## Proteome of upland cotton (Gossypium hirsutum) anthers at control temperature (rows 1–435 of 3051)

Whole anthers of upland cotton, the pollen-producing organs of the flower, were sampled from plants grown at normal temperature. They served as controls in a study of how heat (38/28 °C day/night) affects pollen development.

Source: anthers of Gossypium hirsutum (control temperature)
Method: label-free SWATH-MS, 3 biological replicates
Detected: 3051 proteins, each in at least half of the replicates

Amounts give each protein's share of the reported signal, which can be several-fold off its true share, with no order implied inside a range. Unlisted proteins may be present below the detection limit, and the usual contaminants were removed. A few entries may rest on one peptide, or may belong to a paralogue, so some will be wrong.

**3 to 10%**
Annexin (LOC121202824)

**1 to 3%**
Fiber dehydroascorbate reductase protein (DHAR1)
CBS domain-containing protein CBSX3, mitochondrial (LOC107895150)
Nucleoside diphosphate kinase (LOC107900804)
ATP synthase subunit d, mitochondrial (LOC107930653)
Beta-xylosidase/alpha-L-arabinofuranosidase 2 (LOC107940742)
Histone H4 (LOC107957992)

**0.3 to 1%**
A0A1U8N0A9
A0A1U8N4S6
Isocitrate dehydrogenase [NADP] (D2D324)
Adenosine kinase (LOC107891140)
Glutaredoxin isoform X2 (LOC107892273)
Sucrose synthase (LOC107893375)
inositol-3-phosphate synthase (LOC107898405)
Transaldolase (LOC107898983)
Universal stress protein PHOS32 (LOC107899349)
Thiol protease aleurain isoform X1 (LOC107901061)
Protein disulfide-isomerase (LOC107905224)
Alpha-amylase (LOC107905564)
Plastid-lipid-associated protein, chloroplastic (LOC107905678)
Osmotin-like protein (LOC107906537)
GTP-binding nuclear protein (LOC107909225)
Proteasome subunit alpha type (LOC107911700)
Prohibitin (LOC107914214)
Histone H3 (LOC107914366)
ADP/ATP translocase (LOC107915706)
Cysteine proteinase RD21A (LOC107918076)
Mitochondrial outer membrane protein porin of 36 kDa (LOC107920015)
Aspartic proteinase A1 (LOC107920178)
Isoflavone reductase-like protein (LOC107922367)
Cysteine synthase (LOC107924412)
glutathione transferase (LOC107924433)
NADH dehydrogenase [ubiquinone] 1 alpha subcomplex subunit 9, mitochondrial (LOC107924457)
Cysteine synthase (LOC107928527)
Invertase inhibitor (LOC107933694)
Elongation factor Tu (LOC107936898)
Glutaredoxin-dependent peroxiredoxin (LOC107939497)
Succinate dehydrogenase subunit 5, mitochondrial (LOC107940310)
NADH dehydrogenase [ubiquinone] iron-sulfur protein 4, mitochondrial (LOC107942622)
2-nitropropane dioxygenase (LOC107942989)
nucleoside-diphosphate kinase (LOC107947125)
14-3-3 protein 6 (LOC107949143)
Vignain (LOC107949718)
alcohol dehydrogenase (LOC107952016)
14-3-3 protein 4 (LOC107954789)
Formate dehydrogenase, mitochondrial (LOC107955590)
Glycosyltransferase (LOC107955635)
Prohibitin (LOC107959895)

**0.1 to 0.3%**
A0A1U8IQP3
A0A1U8JT87
A0A1U8K204
A0A1U8KDF0
A0A1U8N4I9
A0A1U8NEF9
A0A1U8P135
Mitochondrial aldehyde dehydrogenase (ALDH)
ADP-ribosylation factor (ARF1)
ATP synthase subunit alpha (atp1)
ATP synthase subunit delta', mitochondrial (C6GFP5)
Cytochrome b (cob)
Triosephosphate isomerase, cytosolic (D2D303)
Fasciclin-like arabinogalactan protein 2 (FLA2)
GA-stimulated transcript-like protein 6 (GASL6)
Triosephosphate isomerase, cytosolic (LOC107886002)
Proteasome subunit beta (LOC107888373)
Ureidoglycolate hydrolase (LOC107888887)
Peptidyl-prolyl cis-trans isomerase (LOC107889059)
Probable plastid-lipid-associated protein 13, chloroplastic (LOC107889502)
40S ribosomal protein S18 (LOC107889621)
Chaperonin CPN60-2, mitochondrial (LOC107890591)
T-complex protein 1 subunit delta (LOC107890839)
dihydropyrimidine dehydrogenase (NADP(+)) (LOC107890863)
Glutathione S-transferase (LOC107891011)
Uncharacterized protein At5g02240 (LOC107891063)
Riboflavin synthase isoform X3 (LOC107891252)
Cysteine proteinase inhibitor (LOC107891454)
Peroxisomal fatty acid beta-oxidation multifunctional protein MFP2 isoform X1 (LOC107891859)
Calreticulin (LOC107893231)
Thiol protease aleurain (LOC107893361)
Proteasome subunit beta (LOC107893487)
Mitochondrial outer membrane protein porin 4 (LOC107893556)
acetyl-CoA C-acyltransferase (LOC107897747)
Enoyl-[acyl-carrier-protein] reductase [NADH], chloroplastic (LOC107898485)
Annexin (LOC107898581)
glycine--tRNA ligase (LOC107898984)
Probable ATP synthase 24 kDa subunit, mitochondrial (LOC107899569)
aldehyde dehydrogenase (NAD(+)) (LOC107900603)
NADH:ubiquinone reductase (non-electrogenic) (LOC107900620)
20 kDa chaperonin, chloroplastic (LOC107901038)
Aspartate aminotransferase (LOC107901617)
NADH dehydrogenase [ubiquinone] 1 beta subcomplex subunit 9 (LOC107902028)
GrpE protein homolog (LOC107903476)
NAD(P)H dehydrogenase (quinone) (LOC107903514)
3-oxoacyl-[acyl-carrier-protein] reductase (LOC107903899)
Aconitate hydratase (LOC107903915)
Dirigent protein (LOC107904172)
superoxide dismutase (LOC107904452)
Xylose isomerase (LOC107904720)
26S protease regulatory subunit S10B homolog B (LOC107904961)
14-3-3-like protein B (LOC107905057)
Adenylosuccinate synthetase, chloroplastic (LOC107905338)
Glutaredoxin-dependent peroxiredoxin (LOC107905354)
Neutral ceramidase (LOC107905649)
Thiol protease aleurain (LOC107907097)
Succinate--CoA ligase [ADP-forming] subunit alpha, mitochondrial (LOC107909029)
Uncharacterized protein LOC107909843 (LOC107909843)
Pyrophosphate--fructose 6-phosphate 1-phosphotransferase subunit beta (LOC107910055)
Probable enoyl-CoA hydratase 1, peroxisomal (LOC107910232)
phosphoglucomutase (alpha-D-glucose-1,6-bisphosphate-dependent) (LOC107911553)
Methylesterase 10 (LOC107911992)
Alcohol dehydrogenase 1B (LOC107914484)
40S ribosomal protein S4 (LOC107914616)
PR protein class 10 (LOC107915337)
Stemmadenine O-acetyltransferase (LOC107915591)
Heat shock 70 kDa protein 17 (LOC107915754)
NAD(P)H dehydrogenase (quinone) (LOC107917815)
Phosphoglycerate kinase (LOC107917863)
Non-specific lipid-transfer protein (LOC107918892)
LOW QUALITY PROTEIN: heat shock cognate protein 80 (LOC107919478)
Acyl carrier protein (LOC107920707)
ACT domain-containing protein ACR (LOC107920740)
Gamma carbonic anhydrase 1, mitochondrial (LOC107922007)
Phosphoglycerate kinase (LOC107922096)
phosphoglucomutase (alpha-D-glucose-1,6-bisphosphate-dependent) (LOC107922163)
riboflavin kinase (LOC107922729)
60S ribosomal protein L23 (LOC107922788)
CDGSH iron-sulfur domain-containing protein NEET (LOC107923172)
Cytochrome b-c1 complex subunit Rieske, mitochondrial (LOC107924147)
Probable mitochondrial-processing peptidase subunit beta, mitochondrial (LOC107924270)
Citrate synthase (LOC107924402)
phosphoribosylformylglycinamidine cyclo-ligase (LOC107924705)
monodehydroascorbate reductase (NADH) (LOC107925660)
2-methylene-furan-3-one reductase (LOC107926100)
Heat shock 70 kDa protein 6, chloroplastic (LOC107927450)
2-alkenal reductase (NADP(+)-dependent) (LOC107927492)
Electron transfer flavoprotein subunit alpha (LOC107928649)
Acyl carrier protein (LOC107929173)
Mitochondrial import inner membrane translocase subunit (LOC107929468)
glutathione transferase (LOC107929953)
ATP-dependent Clp protease proteolytic subunit (LOC107930114)
26S protease regulatory subunit 6A homolog (LOC107930935)
Cytochrome b-c1 complex subunit 6 (LOC107931936)
Glutamate dehydrogenase (LOC107933490)
14-3-3-like protein (LOC107934138)
Ervatamin-B (LOC107934339)
Glycine-rich RNA-binding protein 2, mitochondrial (LOC107934430)
ATP synthase subunit O, mitochondrial (LOC107934796)
Beta-glucosidase 46 isoform X1 (LOC107935376)
40S ribosomal protein S28 (LOC107935967)
Oxalate--CoA ligase (LOC107936698)
Protein transport protein SEC13 homolog B (LOC107939882)
Mitochondrial pyruvate carrier (LOC107941033)
glycerol-1-phosphatase (LOC107942733)
12S seed storage protein CRD isoform X2 (LOC107942781)
CCT-theta (LOC107942844)
Late embryogenesis abundant protein (LOC107942991)
Endo-1,31,4-beta-D-glucanase (LOC107943554)
Gamma carbonic anhydrase-like 1, mitochondrial (LOC107944889)
PLAT domain-containing protein 3 isoform X1 (LOC107945525)
ADP/ATP translocase (LOC107946174)
Benzaldehyde dehydrogenase, mitochondrial (LOC107946218)
Heat shock 70 kDa protein, mitochondrial (LOC107947388)
Pyrophosphate--fructose 6-phosphate 1-phosphotransferase subunit alpha (LOC107948223)
glutathione transferase (LOC107948962)
Protein groES (LOC107949067)
40S ribosomal protein S25 (LOC107949103)
Norbelladine synthase (LOC107950543)
Long-chain-fatty-acid--CoA ligase (LOC107952077)
Uridine 5'-monophosphate synthase (LOC107952158)
fumarate hydratase (LOC107953056)
Glycine-rich RNA-binding protein 2, mitochondrial (LOC107953481)
Aminopeptidase (LOC107953894)
40S ribosomal protein S15a-1 (LOC107954076)
Protein RETICULATA-RELATED 4, chloroplastic (LOC107954295)
60S ribosomal protein L5 (LOC107954724)
Protein usf (LOC107954759)
NADH dehydrogenase [ubiquinone] iron-sulfur protein 1, mitochondrial (LOC107954824)
Glyceraldehyde-3-phosphate dehydrogenase (LOC107957019)
Proteasome subunit alpha type (LOC107957580)
Proteasome subunit alpha type (LOC107958303)
RNA helicase (LOC107958960)
Elongation factor 1-beta 2 isoform X1 (LOC107959285)
Stress-response A/B barrel domain-containing protein At5g22580 (LOC107959383)
V-type proton ATPase subunit D-like (LOC107959679)
40S ribosomal protein S9-2 (LOC107959797)
Aspartic proteinase (LOC107962007)
Chalcone-flavonone isomerase family protein (LOC107962221)
Glyceraldehyde-3-phosphate dehydrogenase (LOC107962236)
14-3-3-like protein (LOC107962421)
Serine hydroxymethyltransferase (LOC107962865)
Bifunctional dTDP-4-dehydrorhamnose 3,5-epimerase/dTDP-4-dehydrorhamnose reductase-like (LOC107963680)
Puromycin-sensitive aminopeptidase (LOC107963795)
Protein disulfide-isomerase (LOC107963870)
NADH dehydrogenase [ubiquinone] iron-sulfur protein 3 (nad9)
V-type proton ATPase subunit E (VATE)

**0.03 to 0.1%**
4-coumarate--CoA ligase 2-like (4CL1)
A0A1U8HID4
A0A1U8HXC8
A0A1U8I191
A0A1U8JDM2
A0A1U8JR79
A0A1U8KBF7
A0A1U8KEC7
A0A1U8KQB3
A0A1U8KSS6
A0A1U8L2I2
A0A1U8LK93
A0A1U8LPJ6
A0A1U8LST4
A0A1U8LWB2
A0A1U8M9V0
A0A1U8MHW8
A0A1U8MSC4
A0A1U8MSU2
A0A1U8N0R3
A0A1U8N5K1
A0A1U8N6U5
A0A1U8NF67
A0A1U8PSM6
A0A1U8PWL4
Actin depolymerizing factor 2 (ADF2)
ATP synthase protein MI25 (atp4)
Starch synthase, chloroplastic/amyloplastic (D2D331)
V-type proton ATPase subunit C (DET3)
Elongation factor 1-alpha (EF1A6)
Farnesyl pyrophosphate synthase 1 (FPS2)
Non-specific lipid-transfer protein (FSltp3)
(S)-2-hydroxy-acid oxidase (GOX)
Glutamine synthetase (GS)
Aspartate aminotransferase (H2D5S4)
Sucrose synthase (I1T4T6)
Proteasome subunit beta (LOC107886397)
MLP-like protein 423 (LOC107886601)
Uncharacterized protein LOC107887089 (LOC107887089)
14-3-3 protein 6 (LOC107887435)
Glutaredoxin (LOC107888669)
Proteasome subunit alpha type (LOC107889031)
Asparagine synthetase [glutamine-hydrolyzing] (LOC107889072)
Thioredoxin-like protein Clot (LOC107889220)
monodehydroascorbate reductase (NADH) (LOC107889553)
Protein groES (LOC107891462)
Isovaleryl-CoA dehydrogenase, mitochondrial (LOC107891492)
NADH dehydrogenase [ubiquinone] 1 alpha subcomplex subunit 12 (LOC107891511)
Probable peroxygenase 3 isoform X1 (LOC107891891)
Probable voltage-gated potassium channel subunit beta (LOC107891954)
Cytochrome c1-2, heme protein, mitochondrial isoform X1 (LOC107892181)
Mitochondrial outer membrane protein porin of 34 kDa (LOC107892361)
Phosphotransferase (LOC107893309)
Proteasome subunit alpha type (LOC107893369)
40S ribosomal protein S12 (LOC107893427)
non-specific serine/threonine protein kinase (LOC107894240)
40S ribosomal protein S16-like (LOC107894283)
Aspartyl protease AED3 (LOC107896384)
Dynamin-related protein 12A isoform X1 (LOC107896456)
Major pollen allergen Bet v 1-A (LOC107896610)
Glutaredoxin-C4 (LOC107897861)
thioredoxin-dependent peroxiredoxin (LOC107898212)
60S ribosomal protein L4 (LOC107898498)
Triosephosphate isomerase, chloroplastic (LOC107898584)
3-isopropylmalate dehydratase (LOC107898889)
Peroxidase (LOC107898918)
ATP synthase subunit beta (LOC107899003)
Phosphatidylglycerol/phosphatidylinositol transfer protein DDB_G0282179 (LOC107899410)
Haloacid dehalogenase-like hydrolase domain-containing protein 3 (LOC107900399)
60S ribosomal protein L11 (LOC107901696)
oligopeptidase A (LOC107901902)
Calmodulin-7 (LOC107902047)
Dirigent protein (LOC107903449)
Malate dehydrogenase (LOC107903665)
Mitochondrial outer membrane protein porin of 36 kDa (LOC107904061)
Adenosine kinase (LOC107904077)
Dolichyl-diphosphooligosaccharide--protein glycosyltransferase subunit 1 (LOC107904078)
Prefoldin subunit 1 (LOC107904383)
(S)-8-oxocitronellyl enol synthase CYC2 (LOC107905624)
Short-chain dehydrogenase/reductase SDRA isoform X1 (LOC107905675)
Outer envelope pore protein 21, chloroplastic (LOC107905715)
Acetyltransferase component of pyruvate dehydrogenase complex (LOC107906083)
Chaperonin CPN60-like 2, mitochondrial (LOC107906100)
RuBisCO large subunit-binding protein subunit beta, chloroplastic (LOC107906140)
Uncharacterized protein (LOC107906763)
3-oxoacyl-[acyl-carrier-protein] reductase FabG (LOC107907044)
26S proteasome regulatory subunit 8 homolog A (LOC107907252)
GDSL esterase/lipase At1g29660 (LOC107907357)
Mitochondrial outer membrane protein porin of 36 kDa (LOC107908087)
LL-diaminopimelate aminotransferase, chloroplastic isoform X2 (LOC107908578)
monodehydroascorbate reductase (NADH) (LOC107908705)
phosphopyruvate hydratase (LOC107908720)
NADH dehydrogenase [ubiquinone] iron-sulfur protein 8-B, mitochondrial (LOC107908780)
14-3-3 protein 6 (LOC107908945)
Pyruvate kinase (LOC107908997)
26S proteasome non-ATPase regulatory subunit 12 homolog A (LOC107909095)
Thioredoxin O1, mitochondrial (LOC107909829)
14-3-3-like protein B (LOC107910246)
Dolichyl-diphosphooligosaccharide--protein glycosyltransferase subunit 1 (LOC107910300)
Proteasome subunit beta (LOC107910378)
Dihydrolipoyl dehydrogenase (LOC107910553)
Ferredoxin-2, mitochondrial (LOC107910960)
Luminal-binding protein 5 (LOC107911406)
Ras-related protein Rab11A (LOC107911628)
Probable mitochondrial-processing peptidase subunit beta, mitochondrial isoform X1 (LOC107911832)
GTP-binding protein YPTM2 (LOC107912205)
Protoporphyrinogen oxidase (LOC107912235)
Acetyl-CoA acetyltransferase, cytosolic 1 (LOC107912464)
2-hydroxyacyl-CoA lyase (LOC107912909)
Thioredoxin H-type (LOC107913035)
Gamma carbonic anhydrase-like 1, mitochondrial (LOC107913432)
Acyl-coenzyme A oxidase (LOC107913657)
Calcyclin-binding protein (LOC107913790)
26S proteasome regulatory subunit 7A (LOC107913828)
Cytochrome c oxidase subunit 5b-2, mitochondrial (LOC107913912)
Mitochondrial phosphate carrier protein 3, mitochondrial (LOC107914012)
Dihydrolipoamide acetyltransferase component of pyruvate dehydrogenase complex (LOC107914045)
Pentatricopeptide repeat-containing protein At4g35850, mitochondrial (LOC107914223)
Acyl-[acyl-carrier-protein] desaturase (LOC107914601)
NADH dehydrogenase [ubiquinone] 1 alpha subcomplex subunit 13 (LOC107914878)
acetyl-CoA C-acyltransferase (LOC107915059)
Chaperonin 60 subunit beta 2, chloroplastic (LOC107915751)
Triosephosphate isomerase, chloroplastic isoform X1 (LOC107916706)
Cytochrome P450 CYP736A12 (LOC107916907)
Dirigent protein (LOC107916918)
Malate dehydrogenase (LOC107917747)
argininosuccinate lyase (LOC107917934)
NPC intracellular cholesterol transporter 1 (LOC107917961)
Proteasome subunit beta (LOC107919942)
Fructose-bisphosphate aldolase (LOC107919978)
Diphosphomevalonate decarboxylase (LOC107920209)
Uncharacterized protein At1g32220, chloroplastic (LOC107920466)
Reactive Intermediate Deaminase A, chloroplastic (LOC107920754)
T-complex protein 1 subunit epsilon (LOC107922229)
S-formylglutathione hydrolase (LOC107922353)
Localized to the inner membrane of the chloroplast-like (LOC107922460)
60S ribosomal protein L14-2 (LOC107924128)
L-ascorbate peroxidase (LOC107924317)
Ribosome-recycling factor, chloroplastic (LOC107924544)
Glyceraldehyde-3-phosphate dehydrogenase (LOC107924606)
Chaperonin CPN60-2, mitochondrial isoform X2 (LOC107924713)
Chaperonin CPN60-2, mitochondrial (LOC107924729)
Eukaryotic translation initiation factor 3 subunit E (LOC107925874)
dihydrolipoyl dehydrogenase (LOC107926533)
Alpha-soluble NSF attachment protein (LOC107926550)
small monomeric GTPase (LOC107926896)
Mitochondrial dicarboxylate/tricarboxylate transporter DTC (LOC107927132)
60S ribosomal protein L18-2 (LOC107927269)
Agglutinin domain-containing protein (LOC107927409)
Uricase (LOC107927605)
Copper transport protein ATX1 (LOC107927608)
L-ascorbate peroxidase (LOC107927982)
Ras-related protein Rab7 (LOC107927994)
40S ribosomal protein S19-3 (LOC107928243)
Protein BOBBER 1 (LOC107930277)
Inositol-1-monophosphatase (LOC107930396)
Obg-like ATPase 1 (LOC107930399)
Glutathione S-transferase DHAR2 (LOC107930662)
40S ribosomal protein S21 (LOC107930881)
Dirigent protein (LOC107931132)
Co-chaperone protein p23 (LOC107931244)
Cytochrome b-c1 complex subunit 8 (LOC107931602)
Complex III subunit II (LOC107932055)
60S ribosomal protein L26-1 (LOC107932587)
aspartate carbamoyltransferase (LOC107932784)
Uncharacterized protein YwkD (LOC107933037)
Probable acyl-CoA dehydrogenase IBR3 isoform X1 (LOC107933236)
Purple acid phosphatase (LOC107933267)
Non-specific lipid transfer protein GPI-anchored 1 (LOC107933394)
Eukaryotic translation initiation factor 3 subunit F (LOC107934980)
Lysosomal Pro-X carboxypeptidase (LOC107935273)
Glutaredoxin-dependent peroxiredoxin (LOC107936325)
Prefoldin subunit 4 (LOC107936909)
Complex III subunit II (LOC107937317)
DUF642 domain-containing protein (LOC107937391)
Cytochrome b-c1 complex subunit 7 (LOC107938599)
Acetolactate synthase (LOC107938702)
Protein CREG2 (LOC107938830)
Formate--tetrahydrofolate ligase (LOC107939256)
Probable enoyl-CoA hydratase 2, mitochondrial isoform X1 (LOC107939885)
V-type proton ATPase subunit H (LOC107940252)
60S ribosomal protein L34-1 (LOC107941785)
60S ribosomal protein L23A-like (LOC107941848)
Ubiquitin-fold modifier-conjugating enzyme 1 (LOC107942173)
Polygalacturonase (LOC107942382)
ATP synthase subunit delta', mitochondrial (LOC107943053)
40S ribosomal protein S17 (LOC107943271)
Glucose-6-phosphate isomerase (LOC107943319)
Probable calcium-binding protein CML13 (LOC107943447)
Mitochondrial import inner membrane translocase subunit (LOC107943632)
adenine phosphoribosyltransferase (LOC107944500)
soluble epoxide hydrolase (LOC107944509)
Proline iminopeptidase (LOC107945122)
cysteine desulfurase (LOC107945333)
ATP synthase subunit O, mitochondrial (LOC107945533)
Mitochondrial outer membrane protein porin 2 (LOC107945707)
Aconitate hydratase (LOC107945794)
Germin-like protein (LOC107945922)
protein disulfide-isomerase (LOC107946037)
Probable calcium-binding protein CML13 (LOC107946953)
Uncharacterized protein LOC107948614 (LOC107948614)
Mitochondrial uncoupling protein 1 (LOC107948862)
Elongation factor Tu (LOC107949645)
Luminal binding protein (LOC107950133)
Universal stress protein PHOS32 (LOC107950233)
Protein BOLA2-like (LOC107950584)
Proteasome subunit alpha type (LOC107951081)
ATP synthase subunit gamma, mitochondrial (LOC107951225)
3-hydroxyacyl-[acyl-carrier-protein] dehydratase (LOC107951686)
Uncharacterized protein LOC107913167 (LOC107953648)
Omega-amidase, chloroplastic (LOC107953903)
Myosin-11 (LOC107953907)
Chloroplast envelope quinone oxidoreductase homolog (LOC107953985)
Aspartyl protease family protein 2 (LOC107954487)
Uncharacterized protein (LOC107954560)
Succinate--CoA ligase [ADP-forming] subunit beta, mitochondrial (LOC107954628)
Succinate--CoA ligase [ADP-forming] subunit beta, mitochondrial (LOC107954629)
E2 ubiquitin-conjugating enzyme (LOC107955607)
Carboxypeptidase (LOC107957407)
14-3-3-like protein (LOC107957777)
26S proteasome non-ATPase regulatory subunit 7 homolog A (LOC107958044)
MFP1 attachment factor 1 (LOC107958158)
arginine--tRNA ligase (LOC107958718)
Eukaryotic translation initiation factor 3 subunit K (LOC107958825)
Ribosomal protein (LOC107959356)
ribose-phosphate diphosphokinase (LOC107959722)
NADH dehydrogenase [ubiquinone] flavoprotein 2, mitochondrial (LOC107961044)
Leucine aminopeptidase 1 (LOC107961664)
Ras-related protein RABF2b (LOC107961815)
ATP-dependent Clp protease proteolytic subunit (LOC107961929)
Acid phosphatase 1 (LOC107962707)
Phosphotransferase (LOC107962718)
Eukaryotic translation initiation factor 3 subunit I (LOC107962788)
glycerol kinase (LOC107962991)
Acyl-CoA-binding protein-like isoform X1 (LOC107963588)
NADH-ubiquinone oxidoreductase 20.9 kDa subunit (LOC107963722)
Naringenin,2-oxoglutarate 3-dioxygenase (LOC121202986)
Pectinesterase (PME1)
Pectinesterase (PME2)
Succinate dehydrogenase subunit 3 (sdh3)

Annexin, dehydroascorbate reductase, histones and mitochondrial energy-metabolism proteins rank highly, along with carbohydrate enzymes such as sucrose synthase and alpha-amylase. Several papain-like cysteine proteases (vignain, RD21A, aleurain) are prominent, which fits the programmed breakdown of anther tissues such as the tapetum.